Leu-Pro

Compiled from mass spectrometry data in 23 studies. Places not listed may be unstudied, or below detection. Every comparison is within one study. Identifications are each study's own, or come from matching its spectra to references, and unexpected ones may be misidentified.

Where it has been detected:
• blood serum (Homo sapiens)	3 studies
• hippocampus (Rattus norvegicus)	2 studies
• larva (Danio rerio)	1 study
• jejunum lumen (Homo sapiens)	1 study
• HOG cells (Homo sapiens)	1 study
• neutrophils (Homo sapiens)	1 study
• A549 cells (Homo sapiens)	1 study
• A549 cells (Homo sapiens with Rickettsia parkeri)	1 study
• blood plasma (Homo sapiens)	1 study
• HT-1080 cells (Homo sapiens)	1 study
• urine (Homo sapiens)	1 study
• blood plasma (Mus musculus)	1 study
• tumor-infiltrating neutrophils (Mus musculus)	1 study
• cecal contents (Mus musculus)	1 study
• cecal contents (Mus musculus with Eggerthella lenta)	1 study
• large intestine contents (Mus musculus)	1 study
• large intestine contents (Mus musculus with Eggerthella lenta)	1 study
• small intestine contents (Mus musculus)	1 study
• small intestine contents (Mus musculus with Eggerthella lenta)	1 study
• liver (Mus musculus)	1 study
• blood serum (Mus musculus)	1 study
• splenic Tfh cells (Mus musculus)	1 study
• flag leaf (Oryza sativa)	1 study
• fruit (Phoenix dactylifera)	1 study
• blood plasma (Rattus norvegicus)	1 study
• heart (Rattus norvegicus)	1 study
• kidney (Rattus norvegicus)	1 study
• lung (Rattus norvegicus)	1 study
• brown adipose tissue (Rattus norvegicus)	1 study
• white adipose tissue (Rattus norvegicus)	1 study
• leaf (Sisymbrium officinale)	1 study
• small intestine lumen (microbial community with Homo sapiens)	1 study
• stool (microbial community with Homo sapiens)	1 study

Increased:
• gallstone disease with Liver-Gallbladder Damp-Heat syndrome vs healthy — serum of adult humans with gallstone disease vs serum of adult humans — 2-fold (n=28)

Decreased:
• compound 25 vs DMSO — magnet-purified trophozoite-stage Plasmodium falciparum 3D7-infected human red blood cells — 1.8-fold (n=4)